== ral guanine nucleotide dissociation stimulator-like 2 (Rgl2), Rattus norvegicus ==

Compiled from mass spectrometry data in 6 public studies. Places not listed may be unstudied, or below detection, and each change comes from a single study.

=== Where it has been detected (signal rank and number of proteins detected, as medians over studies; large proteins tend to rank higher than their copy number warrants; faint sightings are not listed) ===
- frontal cortex — no. 3300 of 6700 (1 study)
- heart — no. 3200 of 5500 (2 studies, 2800 to 3600)
- lung — no. 3500 of 5100 (1 study)
- left ventricle — no. 3800 of 5400 (1 study)
- right atrium — no. 3900 of 5700 (1 study)
- left atrium — no. 3900 of 5600 (1 study)

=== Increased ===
- 3D spheroid culture vs 2D monolayer culture [primary cells from DMBA-induced mammary tumours of female Wistar rats, expanded in culture]: 1.5x (n=5)